== RAB12 (RAB12, member RAS onco family) in Sus scrofa ==

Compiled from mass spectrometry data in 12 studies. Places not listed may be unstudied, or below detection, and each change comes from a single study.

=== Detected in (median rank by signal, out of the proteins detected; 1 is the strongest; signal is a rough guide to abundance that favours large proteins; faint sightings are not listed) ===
- caudate nucleus — #1500 of 5100 (1 study)
- longissimus dorsi muscle — #1600 of 5100 (1 study)
- cerebral cortex — #1600 of 4600 (1 study)
- lung lower lobe — #1500 of 3200 (1 study)
- lung — #2100 of 6100 (1 study)
- heart left ventricle — #1700 of 3500 (1 study)
- pituitary gland — #2200 of 6400 (1 study)
- artery — #1300 of 2100 (1 study)
- lung — #2000 of 4600 (1 study)
- lung upper lobe — #1700 of 2900 (1 study)
- anterior pituitary cells — #3400 of 6400 (1 study)
- pancreatic ductal organoids — #4000 of 8300 (1 study)
- liver — #3400 of 5600 (1 study)
- endometrium — #3400 of 5100 (1 study)

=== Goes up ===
- longissimus dorsi muscle of large-body Lijiang pigs; 6 months vs 0 months old, large-body Lijiang pigs: 1.5-fold (n=3)